**Intestinal metabolites in adult zebrafish after microbiota depletion with antimicrobials**

Adult zebrafish were exposed through their water to a mixture of antibacterial and antifungal drugs (penicillin, streptomycin, kanamycin, ampicillin, amphotericin B) to strip out the gut microbiota, with autoclaved water as the control. Whole intestines were extracted and a targeted set of polar metabolites was measured by HILIC mass spectrometry in positive mode. Because the intestine holds both host tissue and luminal microbes and contents, changes here can reflect loss of bacterial metabolism as well as host responses.

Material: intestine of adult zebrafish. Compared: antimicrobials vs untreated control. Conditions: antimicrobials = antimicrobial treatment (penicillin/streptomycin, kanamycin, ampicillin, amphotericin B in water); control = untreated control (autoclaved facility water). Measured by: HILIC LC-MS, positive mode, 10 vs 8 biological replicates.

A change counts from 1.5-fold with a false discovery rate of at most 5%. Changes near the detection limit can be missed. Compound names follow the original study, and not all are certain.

Of 32 compounds compared, 1 was higher and 2 lower in “antimicrobials” than in “control”.

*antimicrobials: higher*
Ureidopropionic acid: 2-fold, 10/10 agree.

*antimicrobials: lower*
Urocanic acid: 2.7-fold, 10/10 agree; Carnitine: 2.4-fold, 10/10 agree.

Urocanate, the first product of histidine breakdown, and carnitine fall, while ureidopropionate, an intermediate of pyrimidine breakdown, rises. Gut bacteria are known to metabolise all three pathways, so the loss of microbial activity and altered host metabolism cannot be separated here.